## JEQ12_019915 FERM domain-containing protein, Ovis aries [A0A836CQ71]

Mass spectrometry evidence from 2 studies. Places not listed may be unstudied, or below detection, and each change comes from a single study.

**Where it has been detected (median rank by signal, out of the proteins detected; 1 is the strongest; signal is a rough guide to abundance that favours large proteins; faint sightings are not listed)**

  lymphatic muscle cells | #46 of 770 (1 study)

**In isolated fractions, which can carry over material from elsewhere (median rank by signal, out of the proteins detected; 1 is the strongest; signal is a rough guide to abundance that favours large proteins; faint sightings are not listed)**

  amniotic epithelial cells, microvesicle-depleted culture medium | #110 of 2100 (1 study)
  amniotic epithelial cells, culture medium | #230 of 2400 (1 study)